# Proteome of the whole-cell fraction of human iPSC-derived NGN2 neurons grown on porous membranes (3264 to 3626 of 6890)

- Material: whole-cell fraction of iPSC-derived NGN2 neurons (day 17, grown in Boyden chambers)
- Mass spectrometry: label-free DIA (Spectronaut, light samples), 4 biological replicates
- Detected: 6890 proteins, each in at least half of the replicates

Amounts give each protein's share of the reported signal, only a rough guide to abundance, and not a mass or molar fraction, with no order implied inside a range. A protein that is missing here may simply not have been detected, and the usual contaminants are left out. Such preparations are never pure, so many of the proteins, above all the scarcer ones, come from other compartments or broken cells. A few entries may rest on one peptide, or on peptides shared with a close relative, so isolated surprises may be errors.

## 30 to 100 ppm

| gene | protein name | known location |
| --- | --- | --- |
| ARG2 | Arginase-2, mitochondrial | mitochondrion |
| ARMC6 | Armadillo repeat-containing protein 6 |  |
| ARMCX2 | Armadillo repeat-containing X-linked protein 2 | mitochondrion |
| AUP1 | Lipid droplet-regulating VLDL assembly factor AUP1 | endoplasmic reticulum and lipid droplet |
| B3GALT6 | Beta-1,3-galactosyltransferase 6 | Golgi |
| CHMP6 | Charged multivesicular body protein 6 | endomembrane system and endosome membrane |
| CTNND2 | Catenin delta-2 | nucleus and cell junction |
| CUL5 | Cullin-5 | nucleus |
| DMXL2 | DmX-like protein 2 | cytoplasmic vesicle and secretory vesicle |
| DNAH14 | Dynein axonemal heavy chain 14 | cytoplasm and cytoskeleton |
| DNTTIP2 | Deoxynucleotidyltransferase terminal-interacting protein 2 | nucleus and nucleolus |
| ENPP4 | Bis(5'-adenosyl)-triphosphatase ENPP4 | cell membrane |
| EPHX2 | Bifunctional epoxide hydrolase 2 | cytoplasm and peroxisome |
| EXOC6 | Exocyst complex component 6 | cytoplasm and perinuclear region |
| GOSR1 | Golgi SNAP receptor complex member 1 | Golgi |
| INTS11 | Integrator complex subunit 11 | nucleus and cytoplasm |
| ITPK1 | Inositol-tetrakisphosphate 1-kinase |  |
| KATNB1 | Katanin p80 WD40 repeat-containing subunit B1 | cytoplasm and cytoskeleton |
| LDB1 | LIM domain-binding protein 1 | nucleus |
| MAK16 | Protein MAK16 homolog | nucleus and nucleolus |
| MB21D2 | Nucleotidyltransferase MB21D2 |  |
| NCBP3 | Nuclear cap-binding protein subunit 3 | nucleus and cytoplasm |
| NUB1 | NEDD8 ultimate buster 1 | nucleus |
| PALM | Paralemmin-1 | cell membrane and cell projection |
| PAQR7 | Membrane progestin receptor alpha | cell membrane |
| PLPP3 | Phospholipid phosphatase 3 | cell membrane and basolateral cell membrane |
| PLXNA1 | Plexin-A1 | cell membrane |
| PML | Protein PML | nucleus and nucleoplasm |
| PPP1R1A | Protein phosphatase 1 regulatory subunit 1A |  |
| PRUNE1 | Exopolyphosphatase PRUNE1 | cytoplasm and nucleus |
| RALGPS2 | Ras-specific guanine nucleotide-releasing factor RalGPS2 | cytoplasm and cell membrane |
| RDH13 | Retinol dehydrogenase 13 | mitochondrion |
| SLC1A2 | Excitatory amino acid transporter 2 | cell membrane |
| SLC38A10 | Solute carrier family 38 member 10 | membrane |
| SRP19 | Signal recognition particle 19 kDa protein | cytoplasm and nucleus |
| SYNJ2BP | Synaptojanin-2-binding protein | mitochondrion |
| TRIM27 | Zinc finger protein RFP | nucleus and cytoplasm |
| UNC45A | Protein unc-45 homolog A | cytoplasm and perinuclear region |
| WDFY3 | WD repeat and FYVE domain-containing protein 3 | nucleus and cytoplasm |
| XKR4 | XK-related protein 4 | cell membrane |
| ZMYM3 | Zinc finger MYM-type protein 3 | nucleus |

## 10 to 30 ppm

| symbol | protein name | known location |
| --- | --- | --- |
| AAR2 | Protein AAR2 homolog |  |
| ABCB10 | ATP-binding cassette sub-family B member 10, mitochondrial | mitochondrion |
| ACADS | Short-chain specific acyl-CoA dehydrogenase, mitochondrial | mitochondrion |
| ACBD6 | Acyl-CoA-binding domain-containing protein 6 | cytoplasm and nucleus |
| ACOX1 | Peroxisomal acyl-coenzyme A oxidase 1 | peroxisome |
| ACTG1 | Actin, cytoplasmic 2 | cytoplasm and cytoskeleton |
| ACY1 | Aminoacylase-1 | cytoplasm |
| ADARB1 | Double-stranded RNA-specific editase 1 | nucleus and nucleolus |
| ADPGK | ADP-dependent glucokinase | secreted |
| AGPAT5 | 1-acyl-sn-glycerol-3-phosphate acyltransferase epsilon | endoplasmic reticulum and nucleus |
| AKAP17A | A-kinase anchor protein 17A | nucleus |
| AKAP8L | A-kinase anchor protein 8-like | nucleus and pml body |
| ALG1 | Chitobiosyldiphosphodolichol beta-mannosyltransferase | endoplasmic reticulum |
| AMDHD2 | N-acetylglucosamine-6-phosphate deacetylase |  |
| ANKMY2 | Ankyrin repeat and MYND domain-containing protein 2 | cell projection and cilium |
| ANKRD13A | Ankyrin repeat domain-containing protein 13A | cell membrane and late endosome |
| ARFGEF3 | Brefeldin A-inhibited guanine nucleotide-exchange protein 3 | cytoplasm and cytoplasmic vesicle |
| ARID2 | AT-rich interactive domain-containing protein 2 | nucleus |
| ARIH2 | E3 ubiquitin-protein ligase ARIH2 | nucleus and cytoplasm |
| ARL2BP | ADP-ribosylation factor-like protein 2-binding protein | cytoplasm and mitochondrion |
| ARL5B | ADP-ribosylation factor-like protein 5B |  |
| ARMC1 | Armadillo repeat-containing protein 1 | cytoplasm and mitochondrion |
| ARMC9 | LisH domain-containing protein ARMC9 | cytoplasm and cytoskeleton |
| ARRDC1 | Arrestin domain-containing protein 1 | cell membrane |
| ATP2C1 | Calcium-transporting ATPase type 2C member 1 | Golgi |
| ATRN | Attractin | cell membrane and secreted |
| ATXN3 | Ataxin-3 | nucleus and lysosome |
| BAG5 | BAG family molecular chaperone regulator 5 |  |
| BOLA2 | BolA-like protein 2 | cytoplasm and nucleus |
| BPTF | Nucleosome-remodeling factor subunit BPTF | cytoplasm and nucleus |
| BRPF3 | Bromodomain and PHD finger-containing protein 3 | nucleus |
| CAP2 | Adenylyl cyclase-associated protein 2 | cell membrane |
| CBLL1 | E3 ubiquitin-protein ligase Hakai | nucleus and nucleoplasm |
| CC2D1A | Coiled-coil and C2 domain-containing protein 1A | cytoplasm and nucleus |
| CCDC137 | Coiled-coil domain-containing protein 137 | chromosome |
| CD46 | Membrane cofactor protein | cytoplasmic vesicle and secretory vesicle |
| CD99L2 | CD99 antigen-like protein 2 | cell membrane and cell junction |
| CDK13 | Cyclin-dependent kinase 13 | nucleus |
| CDK16 | Cyclin-dependent kinase 16 | cytoplasm and cytoplasmic vesicle |
| CELF5 | CUGBP Elav-like family member 5 | nucleus and cytoplasm |
| CEMIP2 | Cell surface hyaluronidase CEMIP2 | cell membrane |
| CERS2 | Ceramide synthase 2 | endoplasmic reticulum |
| CERS4 | Ceramide synthase 4 | endoplasmic reticulum |
| CHAT | Choline O-acetyltransferase |  |
| CHCHD6 | MICOS complex subunit MIC25 | mitochondrion |
| CHD1L | Chromodomain-helicase-DNA-binding protein 1-like | nucleus and chromosome |
| CHRNA3 | Neuronal acetylcholine receptor subunit alpha-3 | synaptic cell membrane and cell membrane |
| CLCN6 | H(+)/Cl(-) exchange transporter 6 | late endosome membrane |
| CLTA | Clathrin light chain A | cytoplasmic vesicle membrane and membrane |
| CNN3 | Calponin-3 |  |
| CNTNAP3B/CNTNAP3 | Contactin-associated protein-like 3B | membrane |
| COMMD5 | COMM domain-containing protein 5 | cytoplasm and nucleus |
| COQ8A | Atypical kinase COQ8A, mitochondrial | mitochondrion |
| COX17 | Cytochrome c oxidase copper chaperone | mitochondrion and cytoplasm |
| COX7A2L | Cytochrome c oxidase subunit 7A2-like, mitochondrial | mitochondrion |
| CREB1 | Cyclic AMP-responsive element-binding protein 1 | nucleus |
| CRNKL1 | Crooked neck-like protein 1 | nucleus |
| CRTAP | Cartilage-associated protein | secreted and extracellular space |
| CSTF3 | Cleavage stimulation factor subunit 3 | nucleus |
| CUL4A | Cullin-4A |  |
| CXXC1 | CXXC-type zinc finger protein 1 | nucleus |
| DAPK1 | Death-associated protein kinase 1 | cytoplasm and cytoskeleton |
| DAZAP1 | DAZ-associated protein 1 | cytoplasm and nucleus |
| DCAF13 | DDB1- and CUL4-associated factor 13 | nucleus and nucleolus |
| DCAF8 | DDB1- and CUL4-associated factor 8 | nucleus and cytoplasm |
| DCC | Netrin receptor DCC | membrane |
| DCDC1 | Doublecortin domain-containing protein 1 | midbody and midbody ring |
| DCTD | Deoxycytidylate deaminase |  |
| DDHD1 | Phospholipase DDHD1 | cytoplasm |
| DDX11L8/DDX12P | Putative ATP-dependent DNA helicase DDX11-like protein 8 | nucleus and nucleolus |
| DGUOK | Deoxyguanosine kinase, mitochondrial | mitochondrion |
| DHRS13 | Dehydrogenase/reductase SDR family member 13 | secreted |
| DHRS7 | Dehydrogenase/reductase SDR family member 7 | endoplasmic reticulum |
| DHX29 | ATP-dependent RNA helicase DHX29 | cytoplasm |
| DHX34 | Probable ATP-dependent RNA helicase DHX34 |  |
| DLG3 | Disks large homolog 3 |  |
| DMAC1 | Distal membrane-arm assembly complex protein 1 | mitochondrion |
| DNAAF5 | Dynein axonemal assembly factor 5 | cytoplasm and dynein axonemal particle |
| DNPEP | Aspartyl aminopeptidase | cytoplasm |
| DPH5 | Diphthine methyl ester synthase |  |
| DPP10 | Inactive dipeptidyl peptidase 10 | cell membrane |
| DYNC2H1 | Cytoplasmic dynein 2 heavy chain 1 | cytoplasm and cytoskeleton |
| EAPP | E2F-associated phosphoprotein | cytoplasm and nucleus |
| EBNA1BP2 | Probable rRNA-processing protein EBP2 | nucleus and nucleolus |
| EFNB3 | Ephrin-B3 | membrane |
| EIF4E3 | Eukaryotic translation initiation factor 4E type 3 |  |
| ELAC2 | Zinc phosphodiesterase ELAC protein 2 | mitochondrion and nucleus |
| EPN1 | Epsin-1 | cytoplasm and cell membrane |
| EPPK1 | Epiplakin | cytoplasm and cytoskeleton |
| FAM3C | Protein FAM3C | secreted and cytoplasmic vesicle |
| FHL1 | Four and a half LIM domains protein 1 | cytoplasm and nucleus |
| FKBP5 | Peptidyl-prolyl cis-trans isomerase FKBP5 | cytoplasm and nucleus |
| FNBP1 | Formin-binding protein 1 | cytoplasm and cytoskeleton |
| FNDC3A | Fibronectin type-III domain-containing protein 3A | Golgi |
| FNTB | Protein farnesyltransferase subunit beta |  |
| FTSJ3 | pre-rRNA 2'-O-ribose RNA methyltransferase FTSJ3 | nucleus and nucleolus |
| GNL2 | Nucleolar GTP-binding protein 2 | nucleus and nucleolus |
| GOSR2 | Golgi SNAP receptor complex member 2 | Golgi and endoplasmic reticulum |
| GPATCH11 | G patch domain-containing protein 11 | chromosome and centromere |
| GPC1 | Glypican-1 | cell membrane and endosome |
| GRAMD1A | Protein Aster-A | endoplasmic reticulum and cell membrane |
| GSTZ1 | Maleylacetoacetate isomerase | cytoplasm |
| GTF3C1 | General transcription factor 3C polypeptide 1 | nucleus |
| HARS2 | Histidine--tRNA ligase, mitochondrial | mitochondrion |
| HELLS | Lymphoid-specific helicase | nucleus |
| HERC4 | Probable E3 ubiquitin-protein ligase HERC4 | cytoplasm and cytosol |
| HSP90AA4P | Putative heat shock protein HSP 90-alpha A4 | cytoplasm |
| IFIT5 | Interferon-induced protein with tetratricopeptide repeats 5 | cell projection and ruffle membrane |
| IGSF8 | Immunoglobulin superfamily member 8 | cell membrane |
| KCTD15 | BTB/POZ domain-containing protein KCTD15 | nucleus |
| KIF5A | Kinesin heavy chain isoform 5A | cytoplasm and perinuclear region |
| KLHL9 | Kelch-like protein 9 |  |
| L2HGDH | L-2-hydroxyglutarate dehydrogenase, mitochondrial | mitochondrion |
| LHPP | Phospholysine phosphohistidine inorganic pyrophosphate phosphatase | cytoplasm and nucleus |
| LIG1 | DNA ligase 1 | nucleus |
| LONRF2 | LON peptidase N-terminal domain and RING finger protein 2 |  |
| LPP | Lipoma-preferred partner | nucleus and cytoplasm |
| LRCH4 | Leucine-rich repeat and calponin homology domain-containing protein 4 | cell membrane |
| LRRFIP2 | Leucine-rich repeat flightless-interacting protein 2 |  |
| LSM1 | U6 snRNA-associated Sm-like protein LSm1 | cytoplasm and p-body |
| MAN1B1 | Endoplasmic reticulum mannosyl-oligosaccharide 1,2-alpha-mannosidase | endoplasmic reticulum |
| MAPK8 | Mitogen-activated protein kinase 8 | cytoplasm and nucleus |
| MECR | Enoyl-[acyl-carrier-protein] reductase, mitochondrial | mitochondrion and cytoplasm |
| MED24 | Mediator of RNA polymerase II transcription subunit 24 | nucleus |
| MED25 | Mediator of RNA polymerase II transcription subunit 25 | nucleus |
| MEST | Mesoderm-specific transcript homolog protein | endoplasmic reticulum |
| METTL14 | N(6)-adenosine-methyltransferase non-catalytic subunit METTL14 | nucleus |
| METTL3 | N(6)-adenosine-methyltransferase catalytic subunit METTL3 | nucleus and cytoplasm |
| METTL9 | Protein-L-histidine N-pros-methyltransferase | endoplasmic reticulum and mitochondrion |
| Mgu | Uroporphyrinogen-III synthase | cytoplasm and cytosol |
| MICALL1 | MICAL-like protein 1 | recycling endosome membrane and late endosome membrane |
| MMAB | Corrinoid adenosyltransferase MMAB | mitochondrion |
| MORC2 | ATPase MORC2 | nucleus and cytoplasm |
| MOV10 | Helicase MOV-10 | cytoplasm and p-body |
| MRPL28 | Large ribosomal subunit protein bL28m | mitochondrion |
| MRPS6 | Small ribosomal subunit protein bS6m | mitochondrion |
| MTOR | Serine/threonine-protein kinase mTOR | lysosome and endoplasmic reticulum |
| MTX3 | Metaxin-3 | mitochondrion |
| MYO6 | Unconventional myosin-VI | Golgi and nucleus |
| NAA20 | N-alpha-acetyltransferase 20 | cytoplasm and nucleus |
| NAA30 | N-alpha-acetyltransferase 30 | cytoplasm and nucleus |
| NAA35 | N-alpha-acetyltransferase 35, NatC auxiliary subunit | cytoplasm |
| NACC1 | Nucleus accumbens-associated protein 1 | nucleus and cytoplasm |
| NCOR2 | Nuclear receptor corepressor 2 | nucleus |
| NEGR1 | Neuronal growth regulator 1 | cell membrane |
| NLGN2 | Neuroligin-2 | cell membrane and postsynaptic cell membrane |
| NMT2 | Glycylpeptide N-tetradecanoyltransferase 2 | cytoplasm and membrane |
| NOL4L | Nucleolar protein 4-like |  |
| NOL7 | U3 small nucleolar RNA-associated protein NOL7 | nucleus and nucleolus |
| NOL9 | Polynucleotide 5'-hydroxyl-kinase NOL9 | nucleus and nucleolus |
| NOP14 | Nucleolar protein 14 | nucleus and nucleolus |
| NOSIP | Nitric oxide synthase-interacting protein | cytoplasm and nucleus |
| NPC1 | NPC intracellular cholesterol transporter 1 | late endosome membrane and lysosome |
| NRDC | Nardilysin | mitochondrion and cell projection |
| NRF1 | Nuclear respiratory factor 1 | nucleus |
| NUCB1 | Nucleobindin-1 | Golgi and cytoplasm |
| NUDT14 | Uridine diphosphate glucose pyrophosphatase NUDT14 | cytoplasm |
| NUDT2 | Bis(5'-nucleosyl)-tetraphosphatase [asymmetrical] |  |
| NUFIP2 | FMR1-interacting protein NUFIP2 | nucleus and cytoplasm |
| NUMB | Protein numb homolog | cell membrane and endosome membrane |
| NUP155 | Nuclear pore complex protein Nup155 | nucleus and nuclear pore complex |
| NUP205 | Nuclear pore complex protein Nup205 | nucleus and nuclear pore complex |
| NUP58 | Nucleoporin p58/p45 | nucleus and nuclear pore complex |
| OCRL | Inositol polyphosphate 5-phosphatase OCRL | cytoplasmic vesicle and phagosome membrane |
| OXNAD1 | Oxidoreductase NAD-binding domain-containing protein 1 |  |
| P4HA1 | Prolyl 4-hydroxylase subunit alpha-1 | endoplasmic reticulum |
| PAK4 | Serine/threonine-protein kinase PAK 4 | cytoplasm |
| PAK5 | Serine/threonine-protein kinase PAK 5 | mitochondrion and cytoplasm |
| PARL | Presenilin-associated rhomboid-like protein, mitochondrial | mitochondrion and nucleus |
| PCDHA4 | Protocadherin alpha-4 | cell membrane |
| PCM1 | Pericentriolar material 1 protein | cytoplasm and cytoskeleton |
| PCTP | Phosphatidylcholine transfer protein | cytoplasm |
| PDCD10 | Programmed cell death protein 10 | cytoplasm and Golgi |
| PDCD4 | Programmed cell death protein 4 | nucleus and cytoplasm |
| PDCL | Phosducin-like protein | cell projection and cilium |
| PDIA5 | Protein disulfide-isomerase A5 | endoplasmic reticulum |
| PDLIM4 | PDZ and LIM domain protein 4 | cytoplasm and cytoskeleton |
| PDPK1 | 3-phosphoinositide-dependent protein kinase 1 | cytoplasm and nucleus |
| PEA15 | Astrocytic phosphoprotein PEA-15 | cytoplasm |
| PEX5 | Peroxisomal targeting signal 1 receptor | cytoplasm and cytosol |
| PFKFB3 | 6-phosphofructo-2-kinase/fructose-2,6-bisphosphatase 3 |  |
| PHF21A | PHD finger protein 21A | nucleus |
| PIP4K2C | Phosphatidylinositol 5-phosphate 4-kinase type-2 gamma | endoplasmic reticulum and cytoplasm |
| PIR | Pirin | nucleus and cytoplasm |
| PLPBP | Pyridoxal phosphate homeostasis protein |  |
| PLXNA3 | Plexin-A3 | cell membrane |
| PNISR | Arginine/serine-rich protein PNISR | nucleus |
| POLR3F | DNA-directed RNA polymerase III subunit RPC6 | nucleus |
| POMK | Protein O-mannose kinase | endoplasmic reticulum |
| PPHLN1 | Periphilin-1 | nucleus and cytoplasm |
| PPIF | Peptidyl-prolyl cis-trans isomerase F, mitochondrial | mitochondrion |
| PPIL2 | RING-type E3 ubiquitin-protein ligase PPIL2 | nucleus |
| PPM1L | Protein phosphatase 1L | membrane |
| PPTC7 | Protein phosphatase PTC7 homolog | mitochondrion |
| PRKAA2 | 5'-AMP-activated protein kinase catalytic subunit alpha-2 | cytoplasm and nucleus |
| PRKAG2 | 5'-AMP-activated protein kinase subunit gamma-2 |  |
| PRPF3 | U4/U6 small nuclear ribonucleoprotein Prp3 | nucleus |
| PRR36 | Proline-rich protein 36 |  |
| PSD2 | PH and SEC7 domain-containing protein 2 | cell membrane and cell projection |
| PSMD10 | 26S proteasome non-ATPase regulatory subunit 10 | cytoplasm and nucleus |
| PTPN23 | Tyrosine-protein phosphatase non-receptor type 23 | nucleus and cytoplasm |
| PTPN9 | Tyrosine-protein phosphatase non-receptor type 9 | cytoplasm |
| PTPRD | Receptor-type tyrosine-protein phosphatase delta | membrane |
| PTPRO | Receptor-type tyrosine-protein phosphatase O | membrane |
| QKI | KH domain-containing RNA-binding protein QKI | nucleus and cytoplasm |
| RAB11FIP1 | Rab11 family-interacting protein 1 | recycling endosome and cytoplasmic vesicle |
| RABGAP1L | Rab GTPase-activating protein 1-like, isoform 10 |  |
| RANBP3 | Ran-binding protein 3 | cytoplasm and nucleus |
| RASA1 | Ras GTPase-activating protein 1 | cytoplasm |
| RASD1 | Dexamethasone-induced Ras-related protein 1 | cell membrane and cytoplasm |
| RBM22 | Pre-mRNA-splicing factor RBM22 | nucleus and cytoplasm |
| RBMS1 | RNA-binding motif, single-stranded-interacting protein 1 | nucleus |
| RFX1 | MHC class II regulatory factor RFX1 | nucleus |
| RHBDD2 | Rhomboid domain-containing protein 2 | Golgi |
| RHOT2 | Mitochondrial Rho GTPase 2 | mitochondrion |
| RIPOR1 | Rho family-interacting cell polarization regulator 1 | cytoplasm and Golgi |
| RNASEH2B | Ribonuclease H2 subunit B | nucleus |
| RNF20 | E3 ubiquitin-protein ligase BRE1A | nucleus |
| RNF214 | RING finger protein 214 |  |
| RNF25 | E3 ubiquitin-protein ligase RNF25 | cytoplasm |
| RNPEP | Aminopeptidase B | secreted |
| RP2 | Protein XRP2 | cell membrane and cell projection |
| RPAP1 | RNA polymerase II-associated protein 1 | nucleus |
| RPL35 | Large ribosomal subunit protein uL29 | cytoplasm |
| RPS15 | Small ribosomal subunit protein uS19 | cytoplasm |
| RRAGC | Ras-related GTP-binding protein C | cytoplasm and nucleus |
| RTL8A | Retrotransposon Gag-like protein 8A |  |
| RUFY1 | RUN and FYVE domain-containing protein 1 | early endosome membrane |
| RUNDC1 | RUN domain-containing protein 1 |  |
| RUNX1T1 | Protein CBFA2T1 | nucleus |
| RWDD4 | RWD domain-containing protein 4 |  |
| SBF1 | Myotubularin-related protein 5 | cytoplasm and perinuclear region |
| SCLY | Selenocysteine lyase | cytoplasm and cytosol |
| SCN3A | Sodium channel protein type 3 subunit alpha | cell membrane and basal cell membrane |
| SCO1 | Protein SCO1 homolog, mitochondrial | mitochondrion |
| SCYL1 | N-terminal kinase-like protein | cytoplasm and cytoskeleton |
| SDAD1 | Protein SDA1 homolog | nucleus and nucleolus |
| SDC1 | Syndecan-1 | membrane and secreted |
| SEPTIN8 | Septin-8 | cytoplasm and cytoskeleton |
| SETD1A | Histone-lysine N-methyltransferase SETD1A | nucleus and chromosome |
| SEZ6L | Seizure 6-like protein | endoplasmic reticulum |
| SLC19A1 | Reduced folate transporter | cell membrane and apical cell membrane |
| SLC22A17 | Solute carrier family 22 member 17 | cell membrane and vacuole |
| SLC25A14 | Brain mitochondrial carrier protein 1 | mitochondrion |
| SLC25A16 | Solute carrier family 25 member 16 | mitochondrion |
| SLC39A6 | Zinc transporter ZIP6 | cell membrane and cell projection |
| SLC44A2 | Choline transporter-like protein 2 | cell membrane and mitochondrion |
| SMARCAD1 | SWI/SNF-related matrix-associated actin-dependent regulator of chromatin subfamily A containing DEAD/H box 1 | nucleus and chromosome |
| SMG9 | Nonsense-mediated mRNA decay factor SMG9 |  |
| SMPD1 | Sphingomyelin phosphodiesterase | lysosome and lipid droplet |
| SMS | Spermine synthase |  |
| SNRNP27 | U4/U6.U5 small nuclear ribonucleoprotein 27 kDa protein | nucleus |
| SNX18 | Sorting nexin-18 | endomembrane system and endosome membrane |
| SNX9 | Sorting nexin-9 | cytoplasmic vesicle membrane and cell membrane |
| SPEN | Msx2-interacting protein | nucleus |
| SQSTM1 | Sequestosome-1 | cytoplasmic vesicle and autophagosome |
| STIM1 | Stromal interaction molecule 1 | cell membrane and endoplasmic reticulum |
| STOM | Stomatin | cell membrane and cytoplasm |
| STX16 | Syntaxin-16 | Golgi and cytoplasm |
| STX5 | Syntaxin-5 | endoplasmic reticulum and Golgi |
| SYF2 | Pre-mRNA-splicing factor SYF2 | nucleus |
| SYMPK | Symplekin | cytoplasm and cytoskeleton |
| SYT6 | Synaptotagmin-6 | cytoplasmic vesicle and secretory vesicle |
| TANC2 | Protein TANC2 | cell projection and dendritic spine |
| TATDN1 | Deoxyribonuclease TATDN1 | nucleus |
| TBC1D10A | TBC1 domain family member 10A | cell projection and microvillus |
| TBL2 | Transducin beta-like protein 2 |  |
| TBPL1 | TATA box-binding protein-like 1 | cytoplasm and nucleus |
| TCF20 | Transcription factor 20 | nucleus |
| TELO2 | Telomere length regulation protein TEL2 homolog | cytoplasm and membrane |
| TGFBRAP1 | Transforming growth factor-beta receptor-associated protein 1 | cytoplasm and early endosome |
| THSD7A | Thrombospondin type-1 domain-containing protein 7A | cell membrane and cell projection |
| TIA1 | Cytotoxic granule associated RNA binding protein TIA1 | nucleus and cytoplasm |
| TIMM29 | Mitochondrial import inner membrane translocase subunit Tim29 | mitochondrion |
| TIPRL | TIP41-like protein | cytoplasm |
| TMEM132A | Transmembrane protein 132A | Golgi and endoplasmic reticulum |
| TMEM178A | Transmembrane protein 178A | endoplasmic reticulum |
| TMEM68 | DGAT1/2-independent enzyme synthesizing storage lipids | endoplasmic reticulum |
| TMOD3 | Tropomodulin-3 | cytoplasm and cytoskeleton |
| TMPPE | Transmembrane protein with metallophosphoesterase domain | membrane |
| TNIK | TRAF2 and NCK-interacting protein kinase | nucleus and cytoplasm |
| TOR2A | Torsin-2A | endoplasmic reticulum |
| TPBGL | Trophoblast glycoprotein-like | membrane |
| TPM1 | Tropomyosin alpha-1 chain | cytoplasm and cytoskeleton |
| TPMT | Thiopurine S-methyltransferase | cytoplasm |
| TRAPPC8 | Trafficking protein particle complex subunit 8 | Golgi |
| TRIM26 | Tripartite motif-containing protein 26 | cytoplasm and nucleus |
| TSNAX | Translin-associated protein X | cytoplasm and perinuclear region |
| TST | Thiosulfate sulfurtransferase | mitochondrion |
| TTC38 | Tetratricopeptide repeat protein 38 |  |
| TUBA3C/TUBA3D | Tubulin alpha-3C chain | cytoplasm and cytoskeleton |
| TWF2 | Twinfilin-2 | cytoplasm and cytoskeleton |
| TXNL4A | Thioredoxin-like protein 4A | nucleus |
| TYMS | Thymidylate synthase | nucleus and cytoplasm |
| U2SURP | U2 snRNP-associated SURP motif-containing protein | nucleus |
| UQCRB | Cytochrome b-c1 complex subunit 7 | mitochondrion |
| USP32 | Ubiquitin carboxyl-terminal hydrolase 32 | Golgi |
| USP4 | Ubiquitin carboxyl-terminal hydrolase 4 | cytoplasm and nucleus |
| UTP18 | U3 small nucleolar RNA-associated protein 18 homolog | nucleus and nucleolus |
| VCPIP1 | Deubiquitinating protein VCPIP1 | nucleus and cytoplasm |
| VIPAS39 | Spermatogenesis-defective protein 39 homolog | cytoplasm and cytoplasmic vesicle |
| VPS13C | Intermembrane lipid transfer protein VPS13C | mitochondrion and lipid droplet |
| VPS13D | Intermembrane lipid transfer protein VPS13D |  |
| VPS26C | Vacuolar protein sorting-associated protein 26C | endosome |
| VPS51 | Vacuolar protein sorting-associated protein 51 homolog | Golgi and recycling endosome |
| VPS8 | Vacuolar protein sorting-associated protein 8 homolog | early endosome |
| WBP2 | WW domain-binding protein 2 | cytoplasm and nucleus |
| WDFY1 | WD repeat and FYVE domain-containing protein 1 | early endosome |
| WDR11 | WD repeat-containing protein 11 | cytoplasm and cytoskeleton |
| WDR43 | WD repeat-containing protein 43 | nucleus and nucleolus |
| WDR44 | WD repeat-containing protein 44 | cytoplasm and cytosol |
| WWC2 | Protein WWC2 | cytoplasm and cytosol |
| XPO4 | Exportin-4 | cytoplasm and nucleus |
| XRN2 | 5'-3' exoribonuclease 2 | nucleus and nucleolus |
| YIF1A | Protein YIF1A | endoplasmic reticulum and Golgi |
| YIF1B | Protein YIF1B | endoplasmic reticulum and Golgi |
| YLPM1 | YLP motif-containing protein 1 | nucleus |
| YTHDC1 | YTH domain-containing protein 1 | nucleus |
| ZC3H14 | Zinc finger CCCH domain-containing protein 14 | nucleus and cytoplasm |
| ZFPL1 | Zinc finger protein-like 1 | Golgi |
| ZFYVE1 | Zinc finger FYVE domain-containing protein 1 | Golgi and endoplasmic reticulum |
| ZPR1 | Zinc finger protein ZPR1 | nucleus and nucleolus |